**SMTNL2 – Smoothelin like 2, Sus scrofa [ENSSSCP00000018945]**

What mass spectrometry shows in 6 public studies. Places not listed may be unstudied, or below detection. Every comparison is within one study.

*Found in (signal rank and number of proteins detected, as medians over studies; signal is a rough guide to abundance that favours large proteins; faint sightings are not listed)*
• skeletal muscle — rank 210 of 780 (1 study)
• skeletal muscle — rank 680 of 3000 (1 study)
• fermented sausage (Sus scrofa with Lactococcus lactis) — rank 660 of 1900 (1 study)
• longissimus dorsi muscle — rank 1100 of 5100 (1 study)
• right ventricle — rank 2000 of 5000 (1 study)
• left ventricle — rank 2200 of 5000 (1 study)
• heart left ventricle — rank 1900 of 3500 (1 study)
• left atrium — rank 2400 of 5200 (1 study)
• right atrium — rank 3500 of 5200 (1 study)

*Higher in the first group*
• longissimus dorsi muscle of large-body Lijiang pigs | 6 months vs 0 months old, large-body Lijiang pigs | 3.6-fold (n=3)
• longissimus dorsi muscle of small-body Lijiang pigs | 6 months vs 0 months old, small-body Lijiang pigs | 3.5-fold (n=3)

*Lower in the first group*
• skeletal muscle (tibialis cranialis) of 3.5-month-old pigs | Duchenne muscular dystrophy model (DMD exon 52 deletion) vs wild type | 3.2-fold (n=3)

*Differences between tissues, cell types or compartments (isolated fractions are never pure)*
• heart tissue biopsies of pigs | right atrium vs right ventricle | 4.2-fold lower (n=3)